**LOC123090514 (F1F0-ATPase inhibitor protein) in Triticum aestivum**

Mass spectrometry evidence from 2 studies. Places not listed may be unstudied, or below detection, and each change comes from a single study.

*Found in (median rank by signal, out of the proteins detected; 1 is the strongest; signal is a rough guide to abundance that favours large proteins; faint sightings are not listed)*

- leaf  no. 620 of 4100 (1 study)
- root  no. 2300 of 6100 (1 study)

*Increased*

- leaves of hydroponically grown wheat seedlings (cultivar Leningradskaya 6); drought (20% PEG-6000, 8 days) vs control: 2.4-fold (n=3)